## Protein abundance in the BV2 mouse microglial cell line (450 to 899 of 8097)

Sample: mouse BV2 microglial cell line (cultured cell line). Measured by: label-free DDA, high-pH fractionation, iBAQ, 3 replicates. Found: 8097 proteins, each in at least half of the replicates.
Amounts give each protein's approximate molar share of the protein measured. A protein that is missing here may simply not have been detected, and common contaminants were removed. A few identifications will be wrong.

Rank,Gene,Protein,Abundance (ppm)
450,Nap1l1,Nucleosome assembly protein 1-like 1,430
451,Lamp1,Lysosome-associated membrane glycoprotein 1,430
452,Eif3i,Eukaryotic translation initiation factor 3 subunit I,430
453,Lasp1,LIM and SH3 domain protein 1,430
454,Iqgap1,Ras GTPase-activating-like protein IQGAP1,430
455,Hnrnpm,Heterogeneous nuclear ribonucleoprotein M,430
456,Coro1b,Coronin-1B,430
457,Kpnb1,Importin subunit beta-1,430
458,Hmgn2,Non-histone chromosomal protein HMG-17,430
459,Ufm1,Ubiquitin-fold modifier 1,420
460,Rplp1,Large ribosomal subunit protein P1,420
461,Stmn1,Stathmin,420
462,Tubb6,Tubulin beta-6 chain,420
463,Fbl,rRNA 2'-O-methyltransferase fibrillarin,420
464,S100a10,Protein S100-A10,410
465,Psmb2,Proteasome subunit beta type-2,410
466,Ddx3x/D1Pas1,ATP-dependent RNA helicase DDX3X,410
467,Cyb5b,Cytochrome b5 type B,410
468,Hnrnpc,Heterogeneous nuclear ribonucleoproteins C1/C2,410
469,Ptpn6,Tyrosine-protein phosphatase non-receptor type 6,410
470,Ssb,Lupus La protein homolog,400
471,Glud1,"Glutamate dehydrogenase 1, mitochondrial",400
472,Ctsl,Procathepsin L,400
473,Tma7,Translation machinery-associated protein 7,400
474,Ppp2r1a,Serine/threonine-protein phosphatase 2A 65 kDa regulatory subunit A alpha isoform,400
475,Grpel1,"GrpE protein homolog 1, mitochondrial",400
476,Tcirg1,V-type proton ATPase subunit a,400
477,Hmga1,High mobility group protein HMG-I/HMG-Y,390
478,Eif1,Eukaryotic translation initiation factor 1,390
479,Dstn,Destrin,390
480,Rbm3,RNA-binding protein 3,390
481,Vamp8,Vesicle-associated membrane protein 8,390
482,Acadl,"Long-chain specific acyl-CoA dehydrogenase, mitochondrial",390
483,Psmb4,Proteasome subunit beta type-4,380
484,Atp5pf,"ATP synthase peripheral stalk subunit F6, mitochondrial",380
485,Myh9,Myosin-9,380
486,Mt2,Metallothionein-2,380
487,Fermt3,Fermitin family homolog 3,380
488,Nsfl1c,NSFL1 cofactor p47,380
489,Psmb6,Proteasome subunit beta type-6,380
490,Suclg1,"Succinate--CoA ligase [ADP/GDP-forming] subunit alpha, mitochondrial",380
491,H1-0,Histone H1.0,370
492,Txnl1,Thioredoxin-like protein 1,370
493,Tomm40,Mitochondrial import receptor subunit TOM40 homolog,370
494,Ppa1,Inorganic pyrophosphatase,370
495,Uqcr10,Cytochrome b-c1 complex subunit 9,370
496,Mydgf,Myeloid-derived growth factor,370
497,Srsf7,Serine/arginine-rich splicing factor 7,370
498,Macroh2a1,Core histone macro-H2A.1,370
499,Fkbp2,Peptidyl-prolyl cis-trans isomerase FKBP2,370
500,Dusp3,Dual specificity protein phosphatase 3,370
501,Psmc6,26S proteasome regulatory subunit 10B,370
502,Otub1,Ubiquitin thioesterase OTUB1,370
503,Elavl1,ELAV-like protein 1,370
504,Pdap1,28 kDa heat- and acid-stable phosphoprotein,370
505,Lgmn,Legumain,370
506,Snrpe,Small nuclear ribonucleoprotein E,370
507,Chmp4b,Charged multivesicular body protein 4b,370
508,Lman2,Vesicular integral-membrane protein VIP36,360
509,Slc31a1,High affinity copper uptake protein 1,360
510,Cd63,CD63 antigen,360
511,Nono,Non-POU domain-containing octamer-binding protein,360
512,Ssr1,Translocon-associated protein subunit alpha,360
513,Ndufa8,NADH dehydrogenase [ubiquinone] 1 alpha subcomplex subunit 8,360
514,Atp6v1h,V-type proton ATPase subunit H,360
515,Prpf19,Pre-mRNA-processing factor 19,360
516,Vapb,Vesicle-associated membrane protein-associated protein B,350
517,Ube2i,SUMO-conjugating enzyme UBC9,350
518,Mapre1,Microtubule-associated protein RP/EB family member 1,350
519,Psme2,Proteasome activator complex subunit 2,350
520,Gnb2,Guanine nucleotide-binding protein G(I)/G(S)/G(T) subunit beta-2,350
521,Flna,Filamin-A,350
522,Aimp1,Aminoacyl tRNA synthase complex-interacting multifunctional protein 1,350
523,Usp14,Ubiquitin carboxyl-terminal hydrolase 14,350
524,M6pr,Cation-dependent mannose-6-phosphate receptor,350
525,Sfxn1,Sideroflexin-1,350
526,Tsn,Translin,350
527,Mgst1,Microsomal glutathione S-transferase 1,350
528,Rsl1d1,Ribosomal L1 domain-containing protein 1,350
529,Cmpk1,UMP-CMP kinase,350
530,Eif3f,Eukaryotic translation initiation factor 3 subunit F,350
531,Vps26a,Vacuolar protein sorting-associated protein 26A,350
532,Uqcrh,"Cytochrome b-c1 complex subunit 6, mitochondrial",350
533,Acp1,Low molecular weight phosphotyrosine protein phosphatase,340
534,Sgpl1,Sphingosine-1-phosphate lyase 1,340
535,Pon3,Serum paraoxonase/lactonase 3,340
536,Myl12a,"Myosin, light chain 12A, regulatory, non-sarcomeric",340
537,Nudt5,ADP-sugar pyrophosphatase,340
538,Get3,ATPase GET3,340
539,Sfpq,"Splicing factor, proline- and glutamine-rich",340
540,Glrx3,Glutaredoxin-3,340
541,Tmsb10,Thymosin beta-10,340
542,Cdc37,Hsp90 co-chaperone Cdc37,340
543,Rab10,Ras-related protein Rab-10,330
544,Eif3a,Eukaryotic translation initiation factor 3 subunit A,330
545,Bola2,BolA-like protein 2,330
546,Hnrnpa0,Heterogeneous nuclear ribonucleoprotein A0,330
547,Myl6,Myosin light polypeptide 6,330
548,U2af2,Splicing factor U2AF 65 kDa subunit,330
549,Tln1,Talin-1,330
550,Pfdn4,Prefoldin subunit 4,330
551,Bsg,Basigin,330
552,Rnpep,Aminopeptidase B,330
553,Bax,Apoptosis regulator BAX,330
554,Uqcrb,Cytochrome b-c1 complex subunit 7,330
555,Grn,Progranulin,330
556,Acat1,"Acetyl-CoA acetyltransferase, mitochondrial",330
557,Vps35,Vacuolar protein sorting-associated protein 35,330
558,Ipo5,Importin-5,320
559,Atp2a2,Sarcoplasmic/endoplasmic reticulum calcium ATPase 2,320
560,Eif4h,Eukaryotic translation initiation factor 4H,320
561,Pfkl,"ATP-dependent 6-phosphofructokinase, liver type",320
562,Cbr1,Carbonyl reductase [NADPH] 1,320
563,Psmc2,26S proteasome regulatory subunit 7,320
564,Txnrd1,"Thioredoxin reductase 1, cytoplasmic",320
565,Nutf2,Nuclear transport factor 2,320
566,Ndufb4,NADH dehydrogenase [ubiquinone] 1 beta subcomplex subunit 4,320
567,Ddost,Dolichyl-diphosphooligosaccharide--protein glycosyltransferase 48 kDa subunit,320
568,Abracl,Costars family protein ABRACL,320
569,Eprs1,Bifunctional glutamate/proline--tRNA ligase,320
570,Hadha,"Trifunctional enzyme subunit alpha, mitochondrial",310
571,Lap3,Cytosol aminopeptidase,310
572,Cat,Catalase,310
573,Romo1,Reactive oxygen species modulator 1,310
574,Psmb8,Proteasome subunit beta type-8,310
575,Mybbp1a,Myb-binding protein 1A,310
576,Mthfd1,"C-1-tetrahydrofolate synthase, cytoplasmic",310
577,Tomm34,Mitochondrial import receptor subunit TOM34,310
578,Bcap31,B-cell receptor-associated protein 31,310
579,Fus,RNA-binding protein FUS,310
580,Atp6v0d1,V-type proton ATPase subunit d 1,310
581,Idh3g,"Isocitrate dehydrogenase [NAD] subunit gamma 1, mitochondrial",310
582,Rab1b,Ras-related protein Rab-1B,310
583,Aifm1,"Apoptosis-inducing factor 1, mitochondrial",310
584,Nedd8,Ubiquitin-like protein NEDD8,300
585,Psmb7,Proteasome subunit beta type-7,300
586,Kars1,Lysine--tRNA ligase,300
587,Ola1,Obg-like ATPase 1,300
588,Farsb,Phenylalanine--tRNA ligase beta subunit,300
589,Napa,Alpha-soluble NSF attachment protein,300
590,Tars1,"Threonine--tRNA ligase 1, cytoplasmic",300
591,Strap,Serine-threonine kinase receptor-associated protein,300
592,Echs1,"Enoyl-CoA hydratase, mitochondrial",300
593,Dpp3,Dipeptidyl peptidase 3,300
594,Sod2,"Superoxide dismutase [Mn], mitochondrial",300
595,Hadhb,"Trifunctional enzyme subunit beta, mitochondrial",300
596,Bri3bp,BRI3-binding protein,290
597,Hsph1,Heat shock protein 105 kDa,290
598,Immt,MICOS complex subunit Mic60,290
599,Ahnak2,AHNAK nucleoprotein 2,290
600,Ivd,"Isovaleryl-CoA dehydrogenase, mitochondrial",290
601,Psmc5,26S proteasome regulatory subunit 8,290
602,Snx5,Sorting nexin-5,290
603,Psmc1,26S proteasome regulatory subunit 4,290
604,Ostf1,Osteoclast-stimulating factor 1,290
605,Ehd4,EH domain-containing protein 4,290
606,Alyref,THO complex subunit 4,290
607,Pgm1,Phosphoglucomutase-1,290
608,Bcat2,"Branched-chain-amino-acid aminotransferase, mitochondrial",290
609,Ruvbl1,RuvB-like 1,290
610,Hyou1,Hypoxia up-regulated protein 1,280
611,Eif3l,Eukaryotic translation initiation factor 3 subunit L,280
612,Rab2a,Ras-related protein Rab-2A,280
613,Prkcsh,Glucosidase 2 subunit beta,280
614,Ganab,Neutral alpha-glucosidase AB,280
615,Septin2,Septin-2,280
616,Top1,DNA topoisomerase 1,280
617,Psmc3,26S proteasome regulatory subunit 6A,280
618,Calu,Calumenin,280
619,Eif3e,Eukaryotic translation initiation factor 3 subunit E,280
620,Caprin1,Caprin-1,280
621,Mrpl12,Large ribosomal subunit protein bL12m,280
622,Galk1,Galactokinase,280
623,Gusb,Beta-glucuronidase,280
624,Dab2,Disabled homolog 2,280
625,Dbnl,Drebrin-like protein,280
626,Csnk2b,Casein kinase II subunit beta,280
627,Eif3d,Eukaryotic translation initiation factor 3 subunit D,270
628,Blmh,Bleomycin hydrolase,270
629,Mtdh,Protein LYRIC,270
630,Pdha1,"Pyruvate dehydrogenase E1 component subunit alpha, somatic form, mitochondrial",270
631,Abce1,ATP-binding cassette sub-family E member 1,270
632,Csrp1,Cysteine and glycine-rich protein 1,270
633,Psmd12,26S proteasome non-ATPase regulatory subunit 12,270
634,Chordc1,Cysteine and histidine-rich domain-containing protein 1,270
635,Eif3m,Eukaryotic translation initiation factor 3 subunit M,270
636,Psmg3,Proteasome assembly chaperone 3,270
637,Mtco1,Cytochrome c oxidase subunit 1,270
638,Rbm8a,RNA-binding protein 8A,270
639,Rhog,Rho-related GTP-binding protein RhoG,270
640,Por,NADPH--cytochrome P450 reductase,270
641,Cse1l,Exportin-2,270
642,Psmc4,26S proteasome regulatory subunit 6B,260
643,Snrpf,Small nuclear ribonucleoprotein F,260
644,Renbp,N-acylglucosamine 2-epimerase,260
645,Itpa,Inosine triphosphate pyrophosphatase,260
646,Fcer1g,High affinity immunoglobulin epsilon receptor subunit gamma,260
647,Prmt1,Protein arginine N-methyltransferase 1,260
648,Pbdc1,Protein PBDC1,260
649,Cltb,Clathrin light chain B,260
650,Rab32,Ras-related protein Rab-32,260
651,Eloc,Elongin-C,260
652,Ass1,Argininosuccinate synthase,260
653,Psmd2,26S proteasome non-ATPase regulatory subunit 2,260
654,Psmd11,26S proteasome non-ATPase regulatory subunit 11,260
655,Pnp,Purine nucleoside phosphorylase,260
656,Tpm4,Tropomyosin alpha-4 chain,260
657,Bloc1s5,Biogenesis of lysosome-related organelles complex 1 subunit 5,260
658,H1-4,Histone H1.4,260
659,Psmd4,26S proteasome non-ATPase regulatory subunit 4,260
660,Tecr,Very-long-chain enoyl-CoA reductase,260
661,Slc3a2,Amino acid transporter heavy chain SLC3A2,260
662,Psmd7,26S proteasome non-ATPase regulatory subunit 7,260
663,Farsa,Phenylalanine--tRNA ligase alpha subunit,260
664,Dnajb11,DnaJ homolog subfamily B member 11,260
665,Ppp2cb,Serine/threonine-protein phosphatase 2A catalytic subunit beta isoform,260
666,Nherf1,Na(+)/H(+) exchange regulatory cofactor NHE-RF1,260
667,Ube2k,Ubiquitin-conjugating enzyme E2 K,260
668,Tpd52l2,Tumor protein D54,260
669,Soat1,Sterol O-acyltransferase 1,260
670,Nans,N-acetylneuraminate-9-phosphate synthase,260
671,Eif1a,Eukaryotic translation initiation factor 1A,250
672,Banf1,Barrier-to-autointegration factor,250
673,Sarnp,SAP domain-containing ribonucleoprotein,250
674,Ddah1,"N(G),N(G)-dimethylarginine dimethylaminohydrolase 1",250
675,Gars1,Glycine--tRNA ligase,250
676,Actn1,Alpha-actinin-1,250
677,Etf1,Eukaryotic peptide chain release factor subunit 1,250
678,Glrx,Glutaredoxin-1,250
679,Tpd52,Tumor protein D52,250
680,Psmd3,26S proteasome non-ATPase regulatory subunit 3,250
681,Snrpa1,U2 small nuclear ribonucleoprotein A',250
682,Gart,Trifunctional purine biosynthetic protein adenosine-3,250
683,Sec61a1,Protein transport protein Sec61 subunit alpha isoform 1,250
684,Rpp40,Ribonuclease P protein subunit p40,250
685,Eif3g,Eukaryotic translation initiation factor 3 subunit G,250
686,Lrpprc,"Leucine-rich PPR motif-containing protein, mitochondrial",240
687,Acadm,"Medium-chain specific acyl-CoA dehydrogenase, mitochondrial",240
688,Lamp2,Lysosome-associated membrane glycoprotein 2,240
689,Ruvbl2,RuvB-like 2,240
690,Acads,"Short-chain specific acyl-CoA dehydrogenase, mitochondrial",240
691,Eif4g1,Eukaryotic translation initiation factor 4 gamma 1,240
692,Hk2,Hexokinase-2,240
693,Eif3h,Eukaryotic translation initiation factor 3 subunit H,240
694,Grb2,Growth factor receptor-bound protein 2,240
695,Sugt1,Protein SGT1 homolog,240
696,Ndufa13,NADH dehydrogenase [ubiquinone] 1 alpha subcomplex subunit 13,240
697,H2-D1,"H-2 class I histocompatibility antigen, D-B alpha chain",240
698,Ndufs6,"NADH dehydrogenase [ubiquinone] iron-sulfur protein 6, mitochondrial",240
699,Nop56,Nucleolar protein 56,240
700,Uqcrq,Cytochrome b-c1 complex subunit 8,240
701,Septin7,Septin-7,240
702,Dhfr,Dihydrofolate reductase,240
703,Nsun2,RNA cytosine C(5)-methyltransferase NSUN2,240
704,Ube2m,NEDD8-conjugating enzyme Ubc12,240
705,Timm9,Mitochondrial import inner membrane translocase subunit Tim9,240
706,Ddx21,Nucleolar RNA helicase 2,240
707,Sar1b,Small COPII coat GTPase SAR1B,240
708,Ndufb10,NADH dehydrogenase [ubiquinone] 1 beta subcomplex subunit 10,230
709,Nap1l4,Nucleosome assembly protein 1-like 4,230
710,Timm13,Mitochondrial import inner membrane translocase subunit Tim13,230
711,Hcls1,Hematopoietic lineage cell-specific protein,230
712,Pak2,Serine/threonine-protein kinase PAK 2,230
713,Rtcb,RNA-splicing ligase RtcB homolog,230
714,Ndufv1,"NADH dehydrogenase [ubiquinone] flavoprotein 1, mitochondrial",230
715,Lmnb1,Lamin-B1,230
716,Psmd13,26S proteasome non-ATPase regulatory subunit 13,230
717,Psmd6,26S proteasome non-ATPase regulatory subunit 6,230
718,Trap1,"Heat shock protein 75 kDa, mitochondrial",230
719,Erh,Enhancer of rudimentary homolog,230
720,Slirp,"SRA stem-loop-interacting RNA-binding protein, mitochondrial",230
721,Snrpb/Snrpn,Small nuclear ribonucleoprotein-associated protein B,230
722,Acaa2,"3-ketoacyl-CoA thiolase, mitochondrial",230
723,Arcn1,Coatomer subunit delta,230
724,Itgam,Integrin alpha-M,230
725,Arf6,ADP-ribosylation factor 6,230
726,Sirpa,Tyrosine-protein phosphatase non-receptor type substrate 1,230
727,Gsr,"Glutathione reductase, mitochondrial",230
728,Mat2a,S-adenosylmethionine synthase isoform type-2,230
729,Cd9,CD9 antigen,230
730,Scamp3,Secretory carrier-associated membrane protein 3,230
731,Rbmxl1,"RNA binding motif protein, X-linked-like-1",230
732,Eif3c,Eukaryotic translation initiation factor 3 subunit C,220
733,Copb1,Coatomer subunit beta,220
734,Adss1,Adenylosuccinate synthetase isozyme 1,220
735,Ndufs1,"NADH-ubiquinone oxidoreductase 75 kDa subunit, mitochondrial",220
736,Pitpna,Phosphatidylinositol transfer protein alpha isoform,220
737,Slc16a1,Monocarboxylate transporter 1,220
738,Atxn10,Ataxin-10,220
739,Syncrip,Heterogeneous nuclear ribonucleoprotein Q,220
740,Ddx1,ATP-dependent RNA helicase DDX1,220
741,Mri1,Methylthioribose-1-phosphate isomerase,220
742,Eif4b,Eukaryotic translation initiation factor 4B,220
743,Iars1,"Isoleucine--tRNA ligase, cytoplasmic",220
744,Ptgr1,Prostaglandin reductase 1,220
745,Btf3l4,Transcription factor BTF3 homolog 4,220
746,Cox5a,"Cytochrome c oxidase subunit 5A, mitochondrial",220
747,Ahcyl1,S-adenosylhomocysteine hydrolase-like protein 1,220
748,Ndufa5,NADH dehydrogenase [ubiquinone] 1 alpha subcomplex subunit 5,220
749,Qars1,Glutamine--tRNA ligase,220
750,Sdhb,"Succinate dehydrogenase [ubiquinone] iron-sulfur subunit, mitochondrial",220
751,Xpnpep1,Xaa-Pro aminopeptidase 1,220
752,Khdrbs1,"KH domain-containing, RNA-binding, signal transduction-associated protein 1",220
753,Eif5,Eukaryotic translation initiation factor 5,220
754,Lonp1,"Lon protease homolog, mitochondrial",220
755,Ap2b1,AP-2 complex subunit beta,220
756,Khsrp,Far upstream element-binding protein 2,220
757,Ogdh,2-oxoglutarate dehydrogenase complex component E1,220
758,Aimp2,Aminoacyl tRNA synthase complex-interacting multifunctional protein 2,220
759,Gnai3,Guanine nucleotide-binding protein G(i) subunit alpha-3,220
760,Cnpy2,Protein canopy homolog 2,220
761,Adss2,Adenylosuccinate synthetase isozyme 2,220
762,Pdhb,"Pyruvate dehydrogenase E1 component subunit beta, mitochondrial",220
763,Slc25a13,"Electrogenic aspartate/glutamate antiporter SLC25A13, mitochondrial",210
764,Edf1,Endothelial differentiation-related factor 1,210
765,Itgb2,Integrin beta-2,210
766,Copa,Coatomer subunit alpha,210
767,Asns,Asparagine synthetase [glutamine-hydrolyzing],210
768,Ctss,Cathepsin S,210
769,Marcks,Myristoylated alanine-rich C-kinase substrate,210
770,Spr,Sepiapterin reductase,210
771,Pdcd5,Programmed cell death protein 5,210
772,Vwa5a,von Willebrand factor A domain-containing protein 5A,210
773,Elob,Elongin-B,210
774,Dhx9,ATP-dependent RNA helicase A,210
775,Cyb5a,Cytochrome b5,210
776,Sec61g,Protein transport protein Sec61 subunit gamma,210
777,Adsl,Adenylosuccinate lyase,210
778,Wars1,"Tryptophan--tRNA ligase, cytoplasmic",210
779,Dynll2,"Dynein light chain 2, cytoplasmic",210
780,Eif3k,Eukaryotic translation initiation factor 3 subunit K,210
781,Psmd14,26S proteasome non-ATPase regulatory subunit 14,210
782,Atp5mj,"ATP synthase F(0) complex subunit j, mitochondrial",210
783,Anxa7,Annexin A7,210
784,Tmed2,Transmembrane emp24 domain-containing protein 2,210
785,Anpep,Aminopeptidase N,210
786,Hsd17b10,3-hydroxyacyl-CoA dehydrogenase type-2,210
787,Galk2,N-acetylgalactosamine kinase,210
788,Vars1,Valine--tRNA ligase,200
789,Rcc2,Protein RCC2,200
790,Magoh/Magohb,Protein mago nashi homolog,200
791,Pafah1b2,Platelet-activating factor acetylhydrolase IB subunit alpha2,200
792,Acy1,Aminoacylase-1,200
793,Rbx1,E3 ubiquitin-protein ligase RBX1,200
794,Nup62,Nuclear pore glycoprotein p62,200
795,Scly,Selenocysteine lyase,200
796,Ndufa12,NADH dehydrogenase [ubiquinone] 1 alpha subcomplex subunit 12,200
797,Wdr77,Methylosome protein WDR77,200
798,Sdf2l1,Stromal cell-derived factor 2-like protein 1,200
799,Prps1,Ribose-phosphate pyrophosphokinase 1,200
800,Eef1e1,Eukaryotic translation elongation factor 1 epsilon-1,200
801,Glod4,Glyoxalase domain-containing protein 4,200
802,Prep,Prolyl endopeptidase,200
803,Naa50,N-alpha-acetyltransferase 50,200
804,Anxa6,Annexin A6,200
805,Qdpr,Dihydropteridine reductase,200
806,Snx6,Sorting nexin-6,200
807,Glo1,Lactoylglutathione lyase,200
808,Pdcd6ip,Programmed cell death 6-interacting protein,200
809,Atp1b3,Sodium/potassium-transporting ATPase subunit beta-3,200
810,Ndufa10,"NADH dehydrogenase [ubiquinone] 1 alpha subcomplex subunit 10, mitochondrial",200
811,Sdhc,"Succinate dehydrogenase cytochrome b560 subunit, mitochondrial",200
812,Cox17,Cytochrome c oxidase copper chaperone,200
813,Ebp,"3-beta-hydroxysteroid-Delta(8),Delta(7)-isomerase",200
814,Aars1,"Alanine--tRNA ligase, cytoplasmic",200
815,Hexb,Beta-hexosaminidase subunit beta,200
816,Ubap2l,Ubiquitin-associated protein 2-like,200
817,Vta1,Vacuolar protein sorting-associated protein VTA1 homolog,200
818,Nop58,Nucleolar protein 58,190
819,Ddx39a,ATP-dependent RNA helicase DDX39A,190
820,Scpep1,Retinoid-inducible serine carboxypeptidase,190
821,Cox7b,"Cytochrome c oxidase subunit 7B, mitochondrial",190
822,Ptbp3,Polypyrimidine tract-binding protein 3,190
823,Slc25a11,Mitochondrial 2-oxoglutarate/malate carrier protein,190
824,Sfn,14-3-3 protein sigma,190
825,Sec22b,Vesicle-trafficking protein SEC22b,190
826,Naxe,NAD(P)H-hydrate epimerase,190
827,Trim28,Transcription intermediary factor 1-beta,190
828,Chchd4,Mitochondrial intermembrane space import and assembly protein 40,190
829,Cyba,Cytochrome b-245 light chain,190
830,Lsm2,U6 snRNA-associated Sm-like protein LSm2,190
831,Acaa1a/Acaa1b,"3-ketoacyl-CoA thiolase A, peroxisomal",190
832,Yars1,"Tyrosine--tRNA ligase, cytoplasmic",190
833,Tmem14c,Transmembrane protein 14C,190
834,Snx12,Sorting nexin-12,190
835,Pepd,Xaa-Pro dipeptidase,190
836,Tubb2b,Tubulin beta-2B chain,190
837,Adi1,Acireductone dioxygenase,190
838,Api5,Apoptosis inhibitor 5,190
839,Denr,Density-regulated protein,190
840,Psme3,Proteasome activator complex subunit 3,190
841,Fasn,Fatty acid synthase,190
842,Mesd,LRP chaperone MESD,190
843,Dync1h1,Cytoplasmic dynein 1 heavy chain 1,190
844,Lactb2,Endoribonuclease LACTB2,190
845,Ralb,Ras-related protein Ral-B,190
846,Txndc5,Thioredoxin domain-containing protein 5,190
847,Ndufa6,NADH dehydrogenase [ubiquinone] 1 alpha subcomplex subunit 6,190
848,Psap,Prosaposin,190
849,Casp3,Caspase-3,190
850,Pin4,Peptidyl-prolyl cis-trans isomerase NIMA-interacting 4,190
851,Erlin2,Erlin-2,190
852,Dnajc5,DnaJ homolog subfamily C member 5,190
853,Tpp1,Tripeptidyl-peptidase 1,180
854,Erp44,Endoplasmic reticulum resident protein 44,180
855,Stoml2,"Stomatin-like protein 2, mitochondrial",180
856,Mapk1,Mitogen-activated protein kinase 1,180
857,Tnfaip8l2,Tumor necrosis factor alpha-induced protein 8-like protein 2,180
858,Chchd3,MICOS complex subunit Mic19,180
859,Lman1,Protein ERGIC-53,180
860,Anxa11,Annexin A11,180
861,Dynlrb1,Dynein light chain roadblock-type 1,180
862,Pdcd6,Programmed cell death protein 6,180
863,Nmt1,Glycylpeptide N-tetradecanoyltransferase 1,180
864,Tpp2,Tripeptidyl-peptidase 2,180
865,Acat2,"Acetyl-CoA acetyltransferase, cytosolic",180
866,Ddb1,DNA damage-binding protein 1,180
867,Srprb,Signal recognition particle receptor subunit beta,180
868,Ndufs5,NADH dehydrogenase [ubiquinone] iron-sulfur protein 5,180
869,Mvp,Major vault protein,180
870,Psmd1,26S proteasome non-ATPase regulatory subunit 1,180
871,Cops6,COP9 signalosome complex subunit 6,180
872,Acly,ATP-citrate synthase,180
873,Dazap1,DAZ-associated protein 1,180
874,Dut,Deoxyuridine 5'-triphosphate nucleotidohydrolase,180
875,Hpcal1,Hippocalcin-like protein 1,180
876,Ezr,Ezrin,180
877,Twf2,Twinfilin-2,180
878,Dync1i2,Cytoplasmic dynein 1 intermediate chain 2,180
879,Dpp7,Dipeptidyl peptidase 2,180
880,Txndc12,Thioredoxin domain-containing protein 12,180
881,Aldh18a1,Delta-1-pyrroline-5-carboxylate synthase,180
882,Txndc17,Thioredoxin domain-containing protein 17,180
883,Gpt,Alanine aminotransferase 1,180
884,Pfdn1,Prefoldin subunit 1,180
885,Ykt6,Synaptobrevin homolog YKT6,180
886,Dnaja2,DnaJ homolog subfamily A member 2,180
887,Ephx1,Epoxide hydrolase 1,180
888,Ube2d3,Ubiquitin-conjugating enzyme E2 D3,180
889,Bzw2,eIF5-mimic protein 1,180
890,Rsu1,Ras suppressor protein 1,180
891,Bzw1,eIF5-mimic protein 2,180
892,Mtpn,Myotrophin,180
893,Bcap29,B-cell receptor-associated protein 29,180
894,Vamp3,Vesicle-associated membrane protein 3,180
895,Matr3,Matrin-3,180
896,Dnaja1,DnaJ homolog subfamily A member 1,180
897,Pfdn2,Prefoldin subunit 2,180
898,Arl8b,ADP-ribosylation factor-like protein 8B,180
899,Arl6ip5,PRA1 family protein 3,180